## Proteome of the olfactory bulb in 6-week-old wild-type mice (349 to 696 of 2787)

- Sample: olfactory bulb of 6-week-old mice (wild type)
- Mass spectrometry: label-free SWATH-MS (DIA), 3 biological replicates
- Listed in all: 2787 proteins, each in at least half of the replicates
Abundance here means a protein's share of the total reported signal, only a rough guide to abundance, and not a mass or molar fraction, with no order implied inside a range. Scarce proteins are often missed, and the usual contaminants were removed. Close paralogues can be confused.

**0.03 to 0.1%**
- 6430548M08Rik
- Aak1
- Acadm
- Acot13
- Acsm4
- Actn2
- Actr1b
- Actr3b
- Adk
- Ahsa1
- Aifm1
- Ak3
- Akr1b1
- Aldh7a1
- Anks1b
- Anp32e
- Ap2m1
- Ap3b2
- Apoe
- Arhgap1
- Arl3
- Arpc1a
- Arpc2
- Arpc3
- Atic
- Atp2b1
- Atp2b4
- Atp5mg
- Atxn10
- Auh
- Bcan
- Bcat1
- Blmh
- Bphl
- C1qbp
- Camk2d
- Canx
- Cap2
- Cct7
- Cend1
- Cnn3
- Cnrip1
- Copa
- Cops4
- Cox6c
- Cpsf3
- Ctbp1
- Ctsd
- Cttn
- Cyc1
- Dars1
- Dbnl
- Ddah1
- Ddb1
- Ddx5
- Dennd1a
- Dhx9
- Dmxl2
- Dnajc6
- Dnm1
- Dpp3
- Dync1li1
- Dync1li2
- Echs1
- Eef1b
- Eef1g
- Efhd2
- Eif4a1
- Eif4a3
- Elavl1
- Epb41l1
- Epb41l2
- Epb41l3
- Esd
- Fabp3
- Fabp5
- Fis1
- Fkbp4
- Fubp1
- G6pdx
- Gad1
- Gad2
- Ganab
- Gars1
- Gatd3
- Get3
- Glod4
- Gm20390
- Gnaq
- Gnb2
- Gpd1
- Gprin1
- Gpsm1
- Grb2
- Gsn
- Gsta4
- Hadh
- Hdgf
- Hmgb1
- Hnrnpab
- Hnrnpm
- Hprt1
- Hpx
- Hsd17b4
- Hspa12a
- Hspa2
- Hyou1
- Ide
- Idh3g
- Ipo5
- Kif5b
- Klc1
- Lap3
- Lasp1
- Letm1
- Lmna
- Lonp1
- Lrp1
- Lrpprc
- Maoa
- Map2k1
- Mtatp8
- Mtch2
- Mug1
- Myef2
- Myh10
- Nap1l1
- Napa
- Napg
- Naxe
- Ncam1
- Ncam2
- Ndrg3
- Ndrg4
- Ndufa11
- Ndufa13
- Ndufa8
- Ndufb10
- Ndufb8
- Nefm
- Nherf1
- Nipsnap1
- Nono
- Npm1
- Nptn
- Nrcam
- Nsfl1c
- Nudc
- Oat
- Ola1
- Otub1
- Pabpc1
- Pacsin2
- Pak1
- Pcbp3
- Pcca
- Pck2
- Pcmt1
- Pcp4l1
- Pdcd6ip
- Pde1a
- Pdhx
- Pdia6
- Pdxp
- Pfkl
- Pgrmc1
- Phyhipl
- Pip5k1c
- Plcb1
- Plxna4
- Pnp
- Por
- Prep
- Prkar2a
- Prkar2b
- Prkca
- Prpf19
- Prxl2a
- Psma2
- Psma5
- Psma6
- Psmb2
- Psmb3
- Psmb4
- Psmb6
- Psmc2
- Psmc3
- Psmc5
- Psmc6
- Psmd1
- Psmd11
- Psmd13
- Psmd14
- Psmd2
- Ptges3
- Ptma
- Purb
- Pygm
- Pzp
- Qdpr
- Rab14
- Rab3b
- Rac1
- Ranbp1
- Rap1gds1
- Rcn2
- Rnh1
- Rnpep
- Rplp0
- Rplp1
- Rps3
- Rps7
- Rtcb
- Rtn1
- RTRAF
- Scg2
- Scgn
- Septin3
- Sfxn3
- Sfxn5
- Sgta
- Sh3bgrl
- Sirt2
- Slc25a11
- Slc25a18
- Slc25a22
- Slc32a1
- Slc3a2
- Slc6a11
- Sncb
- Srsf2
- Srsf3
- Srsf7
- St13
- Suclg1
- Sult1d1
- Taldo1
- Thy1
- Tln2
- Tollip
- Tom1
- Tom1l2
- Tppp
- Tpt1
- Trim28
- Tst
- Txn
- Ugp2
- Uqcrb
- Vamp2
- Vat1
- Vcl
- Wars1
- Yars

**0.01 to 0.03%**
- Abr
- Acadvl
- Aco1
- Acsf2
- Actr1a
- Adprh
- Ak2
- Aldh1a1
- Ampd2
- Ap2s1
- Appl1
- Arpc5l
- Arrb1
- Baiap2
- Bsg
- Cacybp
- Ccar2
- Coro1a
- Coro1c
- Crym
- Cse1l
- Dclk1
- Ddx17
- Dlg3
- Eif3a
- Eif4h
- Ephx2
- Epn1
- Etfdh
- Gk
- Gnai1
- Gnai2
- Gnal
- Gnb5
- Gpd1l
- Hdhd2
- Herc4
- Hnrnpdl
- Ilf2
- Ipo7
- Isoc1
- Kif2a
- Lancl2
- Lmnb2
- Macroh2a1
- Mapre1
- Mpst
- Naca
- Nap1l4
- Nars
- Ncan
- Nckap1
- Ndufa7
- Ndufb5
- Necap1
- Nipsnap2
- Nrxn3
- Nt5c
- Pa2g4
- Paics
- Pals2
- Pgd
- Ppid
- Ppme1
- Ppp1r9b
- Ppp3cb
- Psma3
- Rab10
- Rab1a
- Rab3c
- Relch
- Rpl27a
- Rpn1
- Ruvbl2
- Sae1
- Septin11
- Septin2
- Septin9
- Serpinb6a
- Sf3b3
- Slc12a5
- Stx1a
- Syngr3
- Thop1
- Tmod2
- Tomm70
- Trim2
- Txnrd1
- Ube2o
- Usp9x
- Vapa
- Vps26b
- Wdr54
- Xpo1